== Saccharomyces cerevisiae PRI1 (DNA primase small subunit) ==

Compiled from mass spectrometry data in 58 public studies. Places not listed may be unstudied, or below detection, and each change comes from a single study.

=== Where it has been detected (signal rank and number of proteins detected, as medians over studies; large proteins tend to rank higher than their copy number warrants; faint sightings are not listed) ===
  cultured cells; rank 1600 of 3600 (52 studies, middle half 990 to 2000)
  meiotic cells; rank 1700 of 2600 (1 study)

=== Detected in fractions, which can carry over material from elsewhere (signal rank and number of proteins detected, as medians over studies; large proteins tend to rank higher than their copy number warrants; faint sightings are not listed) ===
  cultured cells, 24,000 g pellet; rank 190 of 3400 (1 study)
  cultured cells, 12,000 g pellet; rank 210 of 3600 (1 study)
  cultured cells, 6,000 g pellet; rank 260 of 4000 (1 study)
  cultured cells, 78,000 g pellet; rank 220 of 2800 (1 study)
  cultured cells, chromatin; rank 330 of 4600 (1 study)
  cultured cells, 3,000 g pellet; rank 490 of 3900 (1 study)
  cultured cells, 1,000 g pellet; rank 490 of 3900 (1 study)
  cultured cells, cytosol; rank 450 of 2600 (1 study)

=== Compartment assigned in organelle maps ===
  nucleus; yeast cells

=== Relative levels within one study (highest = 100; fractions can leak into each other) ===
  fractions of cultured cells: 24,000 g pellet 100, 78,000 g pellet 91, 6,000 g pellet 91, 12,000 g pellet 87, down to cytosol 38

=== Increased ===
  Saccharomyces cerevisiae anchor-away strain cells; Hsf1 depletion with Msn2/Msn4 deletion vs control strain, at 37 °C for 30 min: 1.9x (n=3)

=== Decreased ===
  Saccharomyces cerevisiae chemostat cultures at dilution rate 0.2 per hour; nitrogen limitation (C/N 50) vs carbon limitation: 1.5x (n=2)

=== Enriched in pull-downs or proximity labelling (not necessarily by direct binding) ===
  anti-GFP pull-downs from Saccharomyces cerevisiae cells; GFP-Psf2 pull-down vs untagged control, S phase: 69x (n=3)
  anti-GFP pull-downs from Saccharomyces cerevisiae cells; GFP-Psf2 pull-down vs untagged control, hydroxyurea-arrested S phase: 24x (n=3)
  anti-GFP pull-downs from phosphate-starved Saccharomyces cerevisiae cells; GFP-Atg11 pull-down vs GFP alone: 4.3x (n=4)
  anti-GFP pull-downs from Saccharomyces cerevisiae cells expressing GFP, induced with galactose for 5 h; GFP-Mrp17 pull-down vs GFP alone: quantified only in GFP-Mrp17 (n=4)
  anti-FLAG pull-downs from lysed mitochondria of Saccharomyces cerevisiae; Phb2-FLAG pull-down vs untagged wild-type control, LDS elution: quantified only in Phb2-FLAG (n=3)